**nol-14 (Nucleolar protein 14) in Caenorhabditis elegans**

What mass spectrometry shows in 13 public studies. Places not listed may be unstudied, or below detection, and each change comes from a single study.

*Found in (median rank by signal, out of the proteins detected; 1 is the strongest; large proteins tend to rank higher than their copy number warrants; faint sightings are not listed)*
gonad: no. 610 of 2500 (1 study)
whole animal: no. 1500 of 5000 (3 studies, 1100 to 1600)
whole organism: no. 2100 of 4800 (4 studies, 140 to 3000)
young adult: no. 3000 of 4900 (1 study)

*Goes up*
whole day 5 adult Caenorhabditis elegans worms | rpn-6 RNAi vs empty vector RNAi | quantified only in rpn-6 RNAi (n=3)

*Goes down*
single whole adult Caenorhabditis elegans worms | adult day 5 vs adult day 1 | 1.6x (n=11)

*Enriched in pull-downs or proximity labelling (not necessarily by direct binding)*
streptavidin bead pull-downs from gravid adult Caenorhabditis elegans lysate | unmodified C RNA bait vs beads only | 5.1x (n=3)
streptavidin pull-downs of biotinylated proteins from whole Caenorhabditis elegans animals | DAF-16::TurboID pull-down in daf-2(e1370) vs control line pull-down | 31x (n=3)